## Phosphoproteome of human pancreatic cancer cells after 24 hours of copanlisib plus subasumstat versus vehicle (1 to 190 of 1906)

Human pancreatic ductal adenocarcinoma cells were treated for 24 hours with vehicle or with copanlisib and subasumstat together. Phosphopeptides were enriched on iron-IMAC and quantified with TMTpro tags. Copanlisib inhibits PI3K alpha and delta, and subasumstat blocks the SUMO E1 enzyme that starts SUMO conjugation. The study reports that the pair is synthetically lethal in pancreatic cancer models.

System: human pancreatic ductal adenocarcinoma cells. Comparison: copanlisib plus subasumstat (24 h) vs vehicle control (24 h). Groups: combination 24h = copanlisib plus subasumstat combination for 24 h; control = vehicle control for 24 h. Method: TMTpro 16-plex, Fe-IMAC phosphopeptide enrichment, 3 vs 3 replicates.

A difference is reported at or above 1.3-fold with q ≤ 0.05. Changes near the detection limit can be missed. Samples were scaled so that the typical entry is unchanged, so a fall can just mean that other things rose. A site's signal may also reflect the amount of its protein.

Of 21999 phosphorylation sites compared, 750 were higher and 1156 lower in “combination 24h” than in “control”.

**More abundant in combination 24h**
CIZ1 T192 (Cip1-interacting zinc finger protein) [Q9ULV3]: 18x, 2/2 agree; SPDYE2 S31 (Speedy protein E2) [Q495Y8]: 17x, 3/3 agree; SPDYE2 S112 (Speedy protein E2) [Q495Y8]: 11x, 3/3 agree; VGF S420 (Neurosecretory protein VGF) [O15240]: 5.5x, 3/3 agree; SPDYE5 S31 (Speedy protein E5) [A6NIY4]: 5.4x, 3/3 agree; ZBTB38 T976 (Zinc finger and BTB domain-containing protein 38) [Q8NAP3]: 5.1x, 3/3 agree; TOR1AIP1 S315 (Torsin-1A-interacting protein 1) [Q5JTV8]: 4.6x, 3/3 agree; TFAP2D T230 (Transcription factor AP-2-delta) [Q7Z6R9]: 4.3x, 2/2 agree; CIZ1 S265 (Cip1-interacting zinc finger protein) [Q9ULV3]: 4.2x, 3/3 agree; EIF4G2 S602 and/or S605 (Eukaryotic translation initiation factor 4 gamma 2) [P78344]: 4.2x, 2/2 agree; SMC1A S358 (Structural maintenance of chromosomes protein 1A) [Q14683]: 4.2x, 3/3 agree; SQSTM1 S342 (Sequestosome-1) [Q13501]: 4.1x, 3/3 agree; VAMP4 S17 (Vesicle-associated membrane protein 4) [O75379]: 4.1x, 2/2 agree; RP13-360B22.2 S71 (Transmembrane protein 164) [Q9H617]: 4x, 3/3 agree.
ZBTB38 S1166 (Zinc finger and BTB domain-containing protein 38) [Q8NAP3]: 4x, 3/3 agree; BBC3 S160 (Bcl-2-binding component 3, isoforms 3/4) [Q96PG8]: 3.8x, 2/2 agree; CIZ1 T295 (Cip1-interacting zinc finger protein) [Q9ULV3]: 3.8x, 3/3 agree; YEATS2 S124 (YEATS domain-containing protein 2) [Q9ULM3]: 3.7x, 3/3 agree; KANSL3 S511 (KAT8 regulatory NSL complex subunit 3) [Q9P2N6]: 3.7x, 3/3 agree; UBAP2L S360 (Ubiquitin-associated protein 2-like) [Q14157]: 3.5x, 3/3 agree; CBY2 S216 (Protein chibby homolog 2) [Q8NA61]: 3.5x, 3/3 agree; PIGG S639 (GPI ethanolamine phosphate transferase 2, catalytic subunit) [Q5H8A4]: 3.5x, 2/2 agree; SRPRB S209 (Signal recognition particle receptor subunit beta) [Q9Y5M8]: 3.4x, 3/3 agree; NACC1 S175 (Nucleus accumbens-associated protein 1) [Q96RE7]: 3.4x, 3/3 agree; KLF13 S162 (Krueppel-like factor 13) [Q9Y2Y9]: 3.3x, 3/3 agree; MAP2K2 S76 (Dual specificity mitogen-activated protein kinase kinase 2) [P36507]: 3.3x, 3/3 agree; SERINC1 S361 (Serine incorporator 1) [Q9NRX5]: 3.2x, 3/3 agree; SRRM1 S530 (Serine/arginine repetitive matrix protein 1) [Q8IYB3]: 3.2x, 3/3 agree.
HSPB1 T202 (Heat shock protein beta-1) [P04792]: 3.2x, 3/3 agree; PABPC4 S96 (Polyadenylate-binding protein 4) [Q13310]: 3.2x, 3/3 agree; PABPC1 S96 (Polyadenylate-binding protein 1) [P11940]: 3.2x, 3/3 agree; SQSTM1 T269 (Sequestosome-1) [Q13501]: 3.2x, 3/3 agree; BCL2L13 S444 (Bcl-2-like protein 13) [Q9BXK5]: 3.1x, 3/3 agree; NIPBL S709 (Nipped-B-like protein) [Q6KC79]: 3.1x, 2/2 agree; KRT8 T413 (Keratin, type II cytoskeletal 8) [P05787]: 3.1x, 3/3 agree; CROCC S483 (Rootletin) [Q5TZA2]: 3.1x, 3/3 agree; FNIP1 S714 (Folliculin-interacting protein 1) [Q8TF40]: 3.1x, 3/3 agree; TMEM41B S35 (Transmembrane protein 41B) [Q5BJD5]: 3.1x, 3/3 agree; ZMAT5 S123 (Zinc finger matrin-type protein 5) [Q9UDW3]: 3.1x, 3/3 agree; CDK13 T1056 (Cyclin-dependent kinase 13) [Q14004]: 3.1x, 3/3 agree; TP53BP1 S119 (TP53-binding protein 1) [Q12888]: 3x, 3/3 agree; TRIM28 S784 (Transcription intermediary factor 1-beta) [Q13263]: 3x, 3/3 agree.
CORO7-PAM16 S465 (Coronin) [A0A0A6YYL4]: 3x, 2/2 agree; KRT18 S86 (Keratin, type I cytoskeletal 18) [P05783]: 3x, 3/3 agree; TMPO S156 (Lamina-associated polypeptide 2, isoform alpha) [P42166]: 3x, 3/3 agree; ZNF420 S86 (Zinc finger protein 420) [Q8TAQ5]: 2.9x, 3/3 agree; TOPORS S194 (E3 ubiquitin-protein ligase Topors) [Q9NS56]: 2.9x, 3/3 agree; VAMP4 S92 (Vesicle-associated membrane protein 4) [O75379]: 2.9x, 3/3 agree; PLEC S4607 (Plectin) [Q15149]: 2.9x, 2/2 agree; TFAP2A T21 (Transcription factor AP-2-alpha) [P05549]: 2.9x, 3/3 agree; MRNIP S217 (MRN complex-interacting protein) [Q6NTE8]: 2.9x, 3/3 agree; CIZ1 S198 (Cip1-interacting zinc finger protein) [Q9ULV3]: 2.9x, 2/2 agree; ZNF397 S185 (Zinc finger protein 397) [Q8NF99]: 2.9x, 3/3 agree; RACGAP1 S206 (Rac GTPase-activating protein 1) [Q9H0H5]: 2.9x, 3/3 agree; NUMA1 S820 (Nuclear mitotic apparatus protein 1) [Q14980]: 2.9x, 2/2 agree; NBR1 S497 (Next to BRCA1 gene 1 protein) [Q14596]: 2.8x, 3/3 agree.
RNF169 S292 (E3 ubiquitin-protein ligase RNF169) [Q8NCN4]: 2.8x, 3/3 agree; STIM1 S575 (Stromal interaction molecule 1) [Q13586]: 2.8x, 3/3 agree; KRT8 S258 (Keratin, type II cytoskeletal 8) [P05787]: 2.8x, 3/3 agree; KRT8 S124 (Keratin, type II cytoskeletal 8) [P05787]: 2.8x, 3/3 agree; SP110 S194 (Sp110 nuclear body protein) [Q9HB58]: 2.8x, 3/3 agree; KRT8 S31 (Keratin, type II cytoskeletal 8) [P05787]: 2.8x, 3/3 agree; ZNF516 T930 (Zinc finger protein 516) [Q92618]: 2.8x, 3/3 agree; CECR2 S1013 (Cat eye syndrome critical region protein 2) [Q9BXF3]: 2.8x, 2/2 agree; TOM1 S355 (Target of Myb1 membrane trafficking protein) [O60784]: 2.8x, 3/3 agree; NUP35 T280 (Nucleoporin NUP35) [Q8NFH5]: 2.8x, 3/3 agree; BCL2L11 S77 (Bcl-2-like protein 11) [O43521]: 2.8x, 3/3 agree; SIDT2 S389 (SID1 transmembrane family member 2) [Q8NBJ9]: 2.8x, 3/3 agree; NUP35 T273 (Nucleoporin NUP35) [Q8NFH5]: 2.7x, 3/3 agree; DENND5B S1079 (DENN domain-containing protein 5B) [Q6ZUT9]: 2.7x, 3/3 agree.
CDK13 S1054 (Cyclin-dependent kinase 13) [Q14004]: 2.7x, 3/3 agree; TMCC3 S242 (Transmembrane and coiled-coil domain protein 3) [Q9ULS5]: 2.7x, 2/2 agree; TP53BP1 T593 (TP53-binding protein 1) [Q12888]: 2.7x, 2/2 agree; TUBA1C S54 (Tubulin alpha-1C chain) [Q9BQE3]: 2.7x, 3/3 agree; TOM1 S359 (Target of Myb1 membrane trafficking protein) [O60784]: 2.7x, 3/3 agree; SNX19 S705 (Sorting nexin-19) [Q92543]: 2.7x, 2/2 agree; TRPM7 S1488 (Transient receptor potential cation channel subfamily M member 7) [Q96QT4]: 2.7x, 3/3 agree; CECR2 S605 (Cat eye syndrome critical region protein 2) [Q9BXF3]: 2.7x, 3/3 agree; TRAP1 S568 (Heat shock protein 75 kDa, mitochondrial) [Q12931]: 2.7x, 2/2 agree; VAMP4 S88 (Vesicle-associated membrane protein 4) [O75379]: 2.7x, 3/3 agree; SQSTM1 S24 (Sequestosome-1) [Q13501]: 2.7x, 3/3 agree; SLC17A5 S16 (Sialin) [Q9NRA2]: 2.7x, 3/3 agree; RAB7A S72 (Ras-related protein Rab-7a) [P51149]: 2.7x, 3/3 agree; PDHA1 S232 (Pyruvate dehydrogenase E1 component subunit alpha, somatic form, mitochondrial) [P08559]: 2.7x, 3/3 agree.
PABPC1 T321 (Polyadenylate-binding protein 1) [P11940]: 2.7x, 3/3 agree; ARID1A S1751 (AT-rich interactive domain-containing protein 1A) [O14497]: 2.7x, 3/3 agree; PELP1 T1069 (Proline-, glutamic acid- and leucine-rich protein 1) [Q8IZL8]: 2.7x, 3/3 agree; VAMP4 S90 (Vesicle-associated membrane protein 4) [O75379]: 2.6x, 3/3 agree; PLEKHG5 S903 (Pleckstrin homology domain-containing family G member 5) [O94827]: 2.6x, 3/3 agree; RPL3 S13 (Large ribosomal subunit protein uL3) [P39023]: 2.6x, 3/3 agree; TUBA1C T73 (Tubulin alpha-1C chain) [Q9BQE3]: 2.6x, 3/3 agree; PABPC1 S237 (Polyadenylate-binding protein 1) [P11940]: 2.6x, 2/2 agree; PABPC4 T304 (Polyadenylate-binding protein 4) [Q13310]: 2.6x, 3/3 agree; SPRY4 S104 (Protein sprouty homolog 4) [Q9C004]: 2.6x, 2/2 agree; TXNIP T349 (Thioredoxin-interacting protein) [Q9H3M7]: 2.6x, 2/2 agree.

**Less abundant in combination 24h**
AKT1S1 T246 (Proline-rich AKT1 substrate 1) [Q96B36]: 11x, 3/3 agree; RPS6 S244 (Small ribosomal subunit protein eS6) [P62753]: 10x, 2/2 agree; AKT1S1 S183 (Proline-rich AKT1 substrate 1) [Q96B36]: 7.2x, 3/3 agree; H1-5 T138 (Histone H1.5) [P16401]: 6.1x, 3/3 agree; HERC1 S1406 (Probable E3 ubiquitin-protein ligase HERC1) [Q15751]: 5.4x, 3/3 agree; ZBED4 S609 (Zinc finger BED domain-containing protein 4) [O75132]: 5x, 3/3 agree; SLC19A1 S225 (Reduced folate transporter) [P41440]: 4.8x, 3/3 agree; STX12 S142 (Syntaxin-12) [Q86Y82]: 4.8x, 3/3 agree; KMT2A T2525 (Histone-lysine N-methyltransferase 2A) [Q03164]: 4.7x, 3/3 agree; FOXK2 S170 (Forkhead box protein K2) [Q01167]: 4.7x, 3/3 agree; CLSPN S83 (Claspin) [Q9HAW4]: 4.6x, 3/3 agree; DONSON S34 (Protein downstream neighbor of Son) [Q9NYP3]: 4.6x, 2/2 agree; POLE3 S122 (DNA polymerase epsilon subunit 3) [Q9NRF9]: 4.6x, 3/3 agree; EEPD1 S428 (Endonuclease/exonuclease/phosphatase family domain-containing protein 1) [Q7L9B9]: 4.5x, 3/3 agree; BABAM1 S29 (BRISC and BRCA1-A complex member 1) [Q9NWV8]: 4.3x, 3/3 agree; CLSPN S1289 (Claspin) [Q9HAW4]: 4.1x, 3/3 agree; ATAD2B S1321 (ATPase family AAA domain-containing protein 2B) [Q9ULI0]: 4x, 3/3 agree; GPRIN1 S229 (G protein-regulated inducer of neurite outgrowth 1) [Q7Z2K8]: 4x, 3/3 agree; NOP2 S67 (28S rRNA (cytosine(4447)-C(5))-methyltransferase) [P46087]: 3.9x, 3/3 agree; NSD2 S102 (Histone-lysine N-methyltransferase NSD2) [O96028]: 3.9x, 3/3 agree; MDC1 T157 (Mediator of DNA damage checkpoint protein 1) [Q14676]: 3.8x, 3/3 agree; DDX50 S117 (ATP-dependent RNA helicase DDX50) [Q9BQ39]: 3.8x, 2/2 agree; NOLC1 T597 (Nucleolar and coiled-body phosphoprotein 1) [Q14978]: 3.7x, 3/3 agree; RECQL S603 (ATP-dependent DNA helicase Q1) [P46063]: 3.6x, 3/3 agree; NOC2L S58 (Nucleolar complex protein 2 homolog) [Q9Y3T9]: 3.6x, 2/2 agree; NUP98 S839 (Nuclear pore complex protein Nup98-Nup96) [P52948]: 3.6x, 3/3 agree; EIF4B T420 (Eukaryotic translation initiation factor 4B) [P23588]: 3.5x, 3/3 agree; RPS6 S236 (Small ribosomal subunit protein eS6) [P62753]: 3.5x, 3/3 agree; NOLC1 S508 (Nucleolar and coiled-body phosphoprotein 1) [Q14978]: 3.5x, 3/3 agree; ADAM9 T735 (Disintegrin and metalloproteinase domain-containing protein 9) [Q13443]: 3.5x, 2/2 agree.
RPP38 T234 (Ribonuclease P protein subunit p38) [P78345]: 3.5x, 3/3 agree; ATAD2 S1255 (ATPase family AAA domain-containing protein 2) [Q6PL18]: 3.5x, 3/3 agree; KIF18B S686 (Kinesin-like protein KIF18B) [Q86Y91]: 3.5x, 3/3 agree; RANBP2 T2610 (E3 SUMO-protein ligase RanBP2) [P49792]: 3.5x, 3/3 agree; H1-4 T146 (Histone H1.4) [P10412]: 3.5x, 3/3 agree; POM121 S501 (Nuclear envelope pore membrane protein POM 121) [Q96HA1]: 3.4x, 3/3 agree; EXO1 S664 (Exonuclease 1) [Q9UQ84]: 3.4x, 3/3 agree; POLE T2023 (DNA polymerase epsilon catalytic subunit A) [Q07864]: 3.4x, 2/2 agree; NOLC1 S397 (Nucleolar and coiled-body phosphoprotein 1) [Q14978]: 3.4x, 3/3 agree; EXO1 S659 (Exonuclease 1) [Q9UQ84]: 3.4x, 2/2 agree; OBI1 S210 (ORC ubiquitin ligase 1) [Q5W0B1]: 3.4x, 3/3 agree; MKI67 T2692 (Proliferation marker protein Ki-67) [P46013]: 3.4x, 3/3 agree; ZFX S543 (Zinc finger X-chromosomal protein) [P17010]: 3.3x, 3/3 agree; SMARCC1 T398 (SWI/SNF complex subunit SMARCC1) [Q92922]: 3.3x, 3/3 agree; WIZ S1134 (WIZ zinc finger) [O95785]: 3.3x, 3/3 agree; RRM2 S20 (Ribonucleoside-diphosphate reductase subunit M2) [P31350]: 3.3x, 3/3 agree; OSBPL6 S9 (Oxysterol-binding protein-related protein 6) [Q9BZF3]: 3.3x, 3/3 agree; SUMO1 S32 (Small ubiquitin-related modifier 1) [P63165]: 3.3x, 3/3 agree; CEBPZ T156 (CCAAT/enhancer-binding protein zeta) [Q03701]: 3.3x, 2/2 agree; ORC1 S287 (Origin recognition complex subunit 1) [Q13415]: 3.3x, 3/3 agree; EIF4B S425 (Eukaryotic translation initiation factor 4B) [P23588]: 3.3x, 3/3 agree; GOLGA4 S78 (Golgin subfamily A member 4) [Q13439]: 3.3x, 3/3 agree; LARP4 S647 (La-related protein 4) [Q71RC2]: 3.2x, 3/3 agree; TCOF1 S583 (Treacle protein) [Q13428]: 3.2x, 3/3 agree; MIS18BP1 S914 (Mis18-binding protein 1) [Q6P0N0]: 3.2x, 3/3 agree; EGFR Y1197 (Epidermal growth factor receptor) [P00533]: 3.2x, 3/3 agree; C2CD5 S321 (C2 domain-containing protein 5) [Q86YS7]: 3.2x, 3/3 agree; ATAD2 S1190 (ATPase family AAA domain-containing protein 2) [Q6PL18]: 3.2x, 3/3 agree; H1-3 T147 (Histone H1.3) [P16402]: 3.2x, 3/3 agree; CENPE S2654 (Centromere-associated protein E) [Q02224]: 3.2x, 3/3 agree.
CASP8AP2 S567 (CASP8-associated protein 2) [Q9UKL3]: 3.1x, 3/3 agree; PDYN S125 (Proenkephalin-B) [P01213]: 3.1x, 3/3 agree; EXO1 S815 (Exonuclease 1) [Q9UQ84]: 3.1x, 3/3 agree; MKI67 S1679 (Proliferation marker protein Ki-67) [P46013]: 3.1x, 3/3 agree; CASP8AP2 T1340 (CASP8-associated protein 2) [Q9UKL3]: 3.1x, 3/3 agree; ANKRD11 T1419 (Ankyrin repeat domain-containing protein 11) [Q6UB99]: 3.1x, 3/3 agree; ORC2 T226 (Origin recognition complex subunit 2) [Q13416]: 3.1x, 3/3 agree; ZNF106 T443 (Zinc finger protein 106) [Q9H2Y7]: 3x, 3/3 agree; ZNF579 S407 (Zinc finger protein 579) [Q8NAF0]: 3x, 3/3 agree; NOLC1 T607 (Nucleolar and coiled-body phosphoprotein 1) [Q14978]: 3x, 3/3 agree; LIMA1 S225 (LIM domain and actin-binding protein 1) [Q9UHB6]: 3x, 3/3 agree; RRBP1 S615 (Ribosome-binding protein 1) [Q9P2E9]: 3x, 3/3 agree; PHIP S1296 (PH-interacting protein) [Q8WWQ0]: 3x, 3/3 agree; NOP2 S675 (28S rRNA (cytosine(4447)-C(5))-methyltransferase) [P46087]: 3x, 3/3 agree; MKI67 S648 (Proliferation marker protein Ki-67) [P46013]: 3x, 3/3 agree; USP36 T653 (Ubiquitin carboxyl-terminal hydrolase 36) [Q9P275]: 3x, 3/3 agree; MKI67 S352 (Proliferation marker protein Ki-67) [P46013]: 3x, 3/3 agree; POM121 S500 (Nuclear envelope pore membrane protein POM 121) [Q96HA1]: 3x, 3/3 agree; ANKRD11 S153 (Ankyrin repeat domain-containing protein 11) [Q6UB99]: 3x, 3/3 agree; RHPN2 S642 (Rhophilin-2) [Q8IUC4]: 3x, 3/3 agree; RRP15 T104 (RRP15-like protein) [Q9Y3B9]: 2.9x, 3/3 agree; KMT2A S926 (Histone-lysine N-methyltransferase 2A) [Q03164]: 2.9x, 2/2 agree; CKAP2 T538 (Cytoskeleton-associated protein 2) [Q8WWK9]: 2.9x, 2/2 agree; DTL S679 (Denticleless protein homolog) [Q9NZJ0]: 2.9x, 3/3 agree; RANBP2 S1613 (E3 SUMO-protein ligase RanBP2) [P49792]: 2.9x, 3/3 agree; CHAF1A T259 (Chromatin assembly factor 1 subunit A) [Q13111]: 2.9x, 3/3 agree; ING5 T152 (Inhibitor of growth protein 5) [Q8WYH8]: 2.9x, 3/3 agree; ESF1 S153 (ESF1 homolog) [Q9H501]: 2.9x, 3/3 agree; NOLC1 S643 (Nucleolar and coiled-body phosphoprotein 1) [Q14978]: 2.9x, 3/3 agree; CASP8AP2 T565 (CASP8-associated protein 2) [Q9UKL3]: 2.9x, 3/3 agree.
RAE1 S209 (mRNA export factor RAE1) [P78406]: 2.9x, 3/3 agree; H1-4 T18 (Histone H1.4) [P10412]: 2.9x, 3/3 agree; RRP1 T412 (Ribosomal RNA processing protein 1 homolog A) [P56182]: 2.9x, 2/2 agree; RSL1D1 S427 (Ribosomal L1 domain-containing protein 1) [O76021]: 2.9x, 3/3 agree; CDC25B S178 (M-phase inducer phosphatase 2) [P30305]: 2.9x, 3/3 agree.

Falling sites are led by mTORC1 and AKT readouts, namely PRAS40 (AKT1S1) T246 and S183 and RPS6 S244, together with sites on replication and nucleolar proteins. Rising sites include the Speedy/RINGO proteins SPDYE2 and SPDYE5, CIZ1, the pro-apoptotic protein PUMA (BBC3) and p62 (SQSTM1). Much of this pattern is also seen with copanlisib alone.